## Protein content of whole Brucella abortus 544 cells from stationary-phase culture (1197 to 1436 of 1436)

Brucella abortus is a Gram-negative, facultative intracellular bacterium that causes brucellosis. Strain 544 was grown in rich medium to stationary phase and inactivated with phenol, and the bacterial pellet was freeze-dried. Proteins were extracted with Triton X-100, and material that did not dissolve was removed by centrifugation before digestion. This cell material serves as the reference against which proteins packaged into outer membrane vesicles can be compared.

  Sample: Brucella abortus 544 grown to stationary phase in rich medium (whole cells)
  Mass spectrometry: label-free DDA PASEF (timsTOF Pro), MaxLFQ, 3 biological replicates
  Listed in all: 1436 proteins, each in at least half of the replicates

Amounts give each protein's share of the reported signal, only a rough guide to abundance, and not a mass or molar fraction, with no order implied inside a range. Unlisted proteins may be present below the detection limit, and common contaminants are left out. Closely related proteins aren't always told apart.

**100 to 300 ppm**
Anhydro-N-acetylmuramic acid kinase (anmK); ATP/GTP-binding site motif A (P-loop):ABC transporter:AAA ATPase (BAB1_0006); Transglycosylase, putative (BAB1_0028); Esterase/lipase/thioesterase, active site (BAB1_0058); DUF1232 domain-containing protein (BAB1_0076); Response regulator receiver (BAB1_0099); SAM dependent methyltransferase, putative (BAB1_0150); Ribokinase:Carbohydrate kinase, PfkB (BAB1_0168); ABC transporter substrate-binding protein KO: K02051 sulfonate/nitrate transport system substrate-binding protein (BAB1_0214); Chitooligosaccharide deacetylase (BAB1_0375); Uncharacterized protein (BAB1_0418); ATP/GTP-binding site motif A (P-loop):Cold-shock DNA-binding domain (BAB1_0449); Ribosomal protein P2 (BAB1_0460); DNA polymerase III subunit alpha (BAB1_0845); Serine hydrolase family protein (BAB1_0865); GCN5-related N-acetyltransferase (BAB1_0919); Replication factor C conserved domain (BAB1_1012); Putative NAD(P)H nitroreductase (BAB1_1091); Trk system potassium uptake protein TrkA (BAB1_1137); Serine acetyltransferase (BAB1_1281); N-acetylmuramoyl-L-alanine amidase (BAB1_1462); DUF2293 domain-containing protein (BAB1_1470); Basic helix-loop-helix dimerization domain bHLH (BAB1_1657); Biopolymer transport protein ExbD (BAB1_1680); Bacterial regulatory protein, GntR family (BAB1_1730); DUF4345 domain-containing protein (BAB1_1811); Solute-binding protein/glutamate receptor:Bacterial extracellular solute-binding protein, family 3 (BAB1_1954); Cyclic nucleotide-binding domain:cAMP-dependent protein kinase:Delta crystallin (BAB1_2005); ATP/GTP-binding site motif A (P-loop):ABC transporter:AAA ATPase (BAB1_2057).
Phosphate transport system permease protein (BAB1_2142); Phosphate transport system permease protein PstA (BAB1_2143); isochorismatase (BAB2_0013); Histidinol-phosphatase (BAB2_0044); Putative peptidoglycan binding domain 1 (BAB2_0069); SyrB family protein, putative (BAB2_0138); 3-oxo-tetronate 4-phosphate decarboxylase (BAB2_0141); L-carnitine dehydratase/bile acid-inducible protein F (BAB2_0162); Haloacid dehalogenase-like hydrolase:HAD-superfamily subfamily IIA hydrolase, hypothetical 3:HAD-superfamily hydrolase, subfa (BAB2_0191); Bacterial regulatory protein LysR, HTH motif:Immunoglobulin/major histocompatibility complex:LysR substrate binding domain (BAB2_0329); Dihydrolipoamide acetyltransferase component of pyruvate dehydrogenase complex (BAB2_0713); 5'-methylthioadenosine nucleosidase / S-adenosylhomocysteine nucleosidase (BAB2_0843); Phosphoglucomutase/phosphomannomutase:Phosphogluc omutase/phosphomannomutase C terminal:Phosphoglucomutase/phosphomannomutase (BAB2_0855); Bacterial regulatory protein LysR, HTH motif:LysR substrate binding domain (BAB2_0857); Cyclic nucleotide-binding domain:Bacterial regulatory protein, Crp family (BAB2_0941); ATP/GTP-binding site motif A (P-loop):ABC transporter:AAA ATPase (BAB2_0970); Aminoacyl-tRNA synthetase, class I:ATP/GTP-binding site motif A (P-loop):Autotransporter beta-domain:Outer membrane autotran (BAB2_1107); Cobalt-precorrin-5B C(1)-methyltransferase (cbiD); ATP-dependent Clp protease adapter protein ClpS (clpS); Response regulator receiver protein CpdR (cpdR); RNA polymerase-binding transcription factor DksA (dksA); Chromosomal replication initiator protein DnaA (dnaA); Long-chain-fatty-acid--CoA ligase (fadD); GTP cyclohydrolase 1 (folE); Phosphoribosyl-AMP cyclohydrolase (hisI); Elongation factor 4 (lepA); 3-isopropylmalate dehydratase small subunit (leuD); Lipid-A-disaccharide synthase (lpxB); Methylenetetrahydrofolate reductase (metF).
NADH-quinone oxidoreductase subunit N (nuoN); Cell-division control histidine kinase PdhS (pdhS); DNA repair protein RadA (radA); tRNA (guanine-N(7)-)-methyltransferase (trmB); Tyrosine recombinase XerD (xerD).

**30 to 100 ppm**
Protein ApaG (apaG); 3-dehydroquinate synthase (aroB); Binding-protein-dependent transport systems inner membrane component (BAB1_0007); Lipocalin-related protein and Bos/Can/Equ allergen:ATP-dependent helicase, DEAD-box:DEAD/DEAH box helicase:Helicase, C-termin (BAB1_0121); S-formylglutathione hydrolase (BAB1_0124); histidine kinase (BAB1_0132); methylated-DNA--[protein]-cysteine S-methyltransferase (BAB1_0185); Bacterial regulatory protein, MerR family:ATP/GTP-binding site motif A (P-loop) (BAB1_0222); Site-specific recombinase:Resolvase, N-terminal (BAB1_0292); Peptidase M20/M25/M40 (BAB1_0310); Carbon monoxide dehydrogenase subunit G (BAB1_0315); phosphoglycolate phosphatase (BAB1_0318); Allergen V5/Tpx-1 related (BAB1_0339); Glycosyl transferase, family 25 (BAB1_0351); Uncharacterized protein BAB1_0366 (BAB1_0366); Guanine deaminase (BAB1_0383); Threonylcarbamoyl-AMP synthase (BAB1_0434); Plasmid stabilization system (BAB1_0436); Ribbon-helix-helix protein CopG domain-containing protein (BAB1_0437); ABC transporter, transmembrane region:ATP/GTP-binding site motif A (P-loop):ABC transporter:AAA ATPase (BAB1_0468); IolE protein (BAB1_0568); DUF1254 domain-containing protein (BAB1_0605).
Flagellar transcriptional regulator FtcR (BAB1_0628); histidine kinase (BAB1_0637); Glycine cleavage T protein (Aminomethyl transferase) (BAB1_0687); DNA polymerase III chi subunit, HolC (BAB1_0711); ATP/GTP-binding site motif A (P-loop):ABC transporter:AAA ATPase (BAB1_0713); ATP/GTP-binding site motif A (P-loop):ABC transporter:AAA ATPase (BAB1_0769); Glyoxalase/Bleomycin resistance protein/dioxygenase domain (BAB1_0867); beta-N-acetylhexosaminidase (BAB1_0898); Segregation and condensation protein B (BAB1_0900); Mth938-like domain-containing protein (BAB1_0911); N-acetylmuramoyl-L-alanine amidase (BAB1_0931); Cysteine desulfurase (BAB1_0947); SUF system FeS cluster assembly SufBD core domain-containing protein (BAB1_0950); ATP/GTP-binding site motif A (P-loop):ABC transporter:AAA ATPase (BAB1_1039); Cytochrome c heme-binding site:Ferredoxin:Adrenodoxin (BAB1_1045); UPF0283 membrane protein BAB1_1053 (BAB1_1053); Mechanosensitive (MS) ion channel (BAB1_1062); Nitrilotriacetate monooxygenase component B (BAB1_1090); Nitrogen-fixing NifU-like, N-terminal (BAB1_1096); Patatin (BAB1_1099); Bacterial regulatory protein TetR, HTH motif (BAB1_1114); histidine kinase (BAB1_1141).
ErfK/YbiS/YcfS/YnhG (BAB1_1159); Zinc metalloprotease (BAB1_1178); Rap1a immunity protein domain-containing protein (BAB1_1202); Cold-shock DNA-binding domain (BAB1_1284); Precorrin-8X methylmutase CbiC/CobH (BAB1_1305); Gram-negative bacterial RTX secretion protein D:Secretion protein HlyD (BAB1_1371); Endonuclease/exonuclease/phosphatase family (BAB1_1395); Lectin-like protein BA14k (BAB1_1396); Phosphoserine phosphatase (BAB1_1410); Alpha-isopropylmalate/homocitrate synthase:AsmA (BAB1_1427); DNA 3'-5' helicase (BAB1_1432); Bacterial transferase hexapeptide repeat (BAB1_1434); Glycoside hydrolase, family 25 (BAB1_1465); Uncharacterized protein (BAB1_1492); GatB/Yqey (BAB1_1501); histidine kinase (BAB1_1539); Class I SAM-dependent methyltransferase (BAB1_1545); MaoC-like dehydratase (BAB1_1555); DUF58 domain-containing protein (BAB1_1574); Trimethylamine N-oxide transport system ATP-binding protein TmoW (BAB1_1595); Glutamyl-tRNA synthetase, class Ic:Aminoacyl-tRNA synthetase, class I (BAB1_1662); GCN5-related N-acetyltransferase (BAB1_1664).
Membrane protein, putative (BAB1_1691); TIGR00282 family metallophosphoesterase (BAB1_1734); Phenylacetic acid degradation-related protein:Thioesterase superfamily (BAB1_1748); H+-transporting two-sector ATPase, A subunit:ATP/GTP-binding site motif A (P-loop):ABC transporter:AAA ATPase (BAB1_1766); Pyridoxal phosphate homeostasis protein (BAB1_1816); Uncharacterized protein (BAB1_1839); SAM (And some other nucleotide) binding motif:Helix-turn-helix motif (BAB1_1860); Methyltransferase type 11 domain-containing protein (BAB1_1881); UPF0178 protein BAB1_1980 (BAB1_1980); Cobaltochelatase subunit CobT (BAB1_2022); Putative pyruvate, phosphate dikinase regulatory protein (BAB1_2068); FxsA cytoplasmic membrane protein (BAB1_2074); Helix-turn-helix motif (BAB1_2078); Class I peptide chain release factor domain (BAB1_2089); Nickel-cobalt-cadmium resistance protein (BAB1_2122); Bacterial SH3-like region (BAB1_2177); 2,3-dihydro-2,3-dihydroxybenzoate dehydrogenase (BAB2_0012); Pentapeptide MXKDX repeat protein (BAB2_0019); ABC transporter:AAA ATPase (BAB2_0027); histidine kinase (BAB2_0040); DNA-binding transcriptional regulator NtrC (BAB2_0081); 2-dehydro-3-deoxy-phosphogluconate aldolase (BAB2_0083).
Putative tartrate transporter (BAB2_0140); 3-oxo-tetronate kinase (BAB2_0145); Uncharacterized protein (BAB2_0159); gamma-glutamyl-gamma-aminobutyrate hydrolase (BAB2_0252); DNA topoisomerase II:Short-chain dehydrogenase/reductase SDR:Glucose/ribitol dehydrogenase (BAB2_0253); Oxidoreductase, putative (BAB2_0264); Beta and gamma crystallin:Aminotransferase class-III (BAB2_0309); Heat shock protein DnaJ:Secretion protein HlyD (BAB2_0319); Bacterial regulatory protein, GntR family (BAB2_0322); Bacterial regulatory protein, ArsR family (BAB2_0334); Bacterial regulatory proteins, AsnC family:Binding-protein-dependent transport systems inner membrane component:Bacterial reg (BAB2_0336); Bacterial regulatory protein, DeoR family (BAB2_0368); Bacterial extracellular solute-binding protein, family 5 (BAB2_0451); Putative ATP-binding protein BAB2_0493 (BAB2_0493); Transcriptional regulator, putative (BAB2_0510); IolE protein KO: K03335 IolE protein (BAB2_0524); Bacterial regulatory protein LysR, HTH motif:LysR substrate binding domain (BAB2_0530); DUF3775 domain-containing protein (BAB2_0568); NAD binding site:Flavin-containing monooxygenase FMO (BAB2_0569); 3-carboxy-cis,cis-muconate cycloisomerase (BAB2_0594); Uncharacterized protein (BAB2_0618); Prokaryotic transcription elongation factor GreA/GreB (BAB2_0626).
YbaK/prolyl-tRNA synthetase associated region (BAB2_0679); Endoglucanase family protein (BAB2_0690); 2-oxoisovalerate dehydrogenase subunit alpha (BAB2_0715); Bacterial regulatory protein, GntR family:Bacterial regulatory protein, DeoR family (BAB2_0725); Glutelin:NADH-Ubiquinone oxidoreductase (Complex I), chain 5/L, N-terminal:NADH/Ubiquinone/plastoquinone (Complex I):NADH-ubi (BAB2_0738); Sodium:alanine symporter:Amino acid/polyamine transporter, family I (BAB2_0754); Gram-negative bacterial RTX secretion protein D:Secretion protein HlyD (BAB2_0764); Bacterial regulatory protein, MarR family (BAB2_0766); Tetracycline resistance protein (BAB2_0781); Carbohydrate kinase, FGGY:Dihydrodipicolinate synthetase:Glucose/ribitol dehydrogenase (BAB2_0816); Bacterial regulatory protein, GntR family (BAB2_0832); SAM (And some other nucleotide) binding motif:Bacterial Sun/eukaryotic nucleolar Nop1/Nop2 (BAB2_0845); Binding-protein-dependent transport systems inner membrane component (BAB2_0972); DNA recombination protein RmuC homolog (BAB2_0998); Endonuclease/exonuclease/phosphatase family (BAB2_1020); Bacterial regulatory proteins, AsnC family:Bacterial regulatory protein, GntR family (BAB2_1054); Aminotransferase class-III (BAB2_1125); Heme transporter BhuA (bhuA); Probable 2' cyclic ADP-D-ribose synthase TcpB (btp1); Corrinoid adenosyltransferase (cobO); Bifunctional adenosylcobalamin biosynthesis protein (cobU); Heme A synthase (ctaA).
Multifunctional fusion protein (cysN); Peptide deformylase (def-1); DNA polymerase IV (dinB); DNA primase (dnaG); Phosphogluconate dehydratase (edd); Erythritol catabolism regulatory protein EryD (eryD); UDP-glucose 4-epimerase (galE-1); Uroporphyrinogen-III synthase (hemD); Protease HtpX homolog (htpX); Lipoyl synthase (lipA); Acyl-[acyl-carrier-protein]--UDP-N-acetylglucosamine O-acyltransferase (lpxA); Cell division topological specificity factor (minE); Molybdopterin molybdenumtransferase (moeA); N-acetylneuraminate epimerase (nanM); NADH/Ubiquinone/plastoquinone (Complex I):NADH-ubiquinone oxidoreductase, chain 4 (nuoM); GTPase Obg (obg); Carboxymuconolactone decarboxylase (pcaC); Intradiol ring-cleavage dioxygenase (pcaG); CDP-diacylglycerol--glycerol-3-phosphate 3-phosphatidyltransferase (pgsA); DNA polymerase I (polA); Peptide chain release factor 3 (prfC); ATP-dependent DNA helicase PriA (priA).
4-hydroxyproline epimerase (prpA); Phosphoribosylamine--glycine ligase (purD); Dihydroorotate dehydrogenase (quinone) (pyrD); Bacterial inner-membrane translocator:Voltage-dependent potassium channel (rbsC-2); Recombination protein RecR (recR); Ribosomal RNA large subunit methyltransferase J (rlmJ); RNA pyrophosphohydrolase (rppH); Holliday junction branch migration complex subunit RuvB (ruvB); Chromosome partition protein Smc (smc); SsrA-binding protein (smpB); SAM (And some other nucleotide) binding motif:Bacterial Sun/eukaryotic nucleolar Nop1/Nop2:Antitermination protein NusB:NusB (sun); Sec-independent protein translocase protein TatC (tatC); Tryptophan synthase alpha chain (trpA); tRNA pseudouridine synthase B (truB); Exodeoxyribonuclease 7 large subunit (xseA); AP endonuclease, family 1:Exodeoxyribonuclease III xth:Endonuclease/exonuclease/phosphatase family (xth-1); Xylulose kinase (xylB); Endoribonuclease YbeY (ybeY).

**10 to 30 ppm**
ABC3 transporter permease C-terminal domain-containing protein (BAB1_0083); Polysaccharide deacetylase (BAB1_0403); Putative ABC transporter ATP-binding protein BAB1_1388 (BAB1_1388); Heat shock protein DnaJ, N-terminal:Heat shock protein DnaJ (BAB1_2025); Binding-protein-dependent transport systems inner membrane component (BAB2_0877).